## Equus caballus PHYKPL, Isoform of F6ZIT3, 5-phosphohydroxy-L-lysine phospho-lyase

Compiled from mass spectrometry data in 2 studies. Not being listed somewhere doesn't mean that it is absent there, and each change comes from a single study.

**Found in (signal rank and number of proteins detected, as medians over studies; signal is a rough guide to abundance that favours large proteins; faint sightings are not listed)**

* left atrium: no. 1100 of 2800 (2 studies, 710 to 1500)
* left ventricle: no. 1200 of 2700 (1 study)
* right atrium: no. 1400 of 3000 (1 study)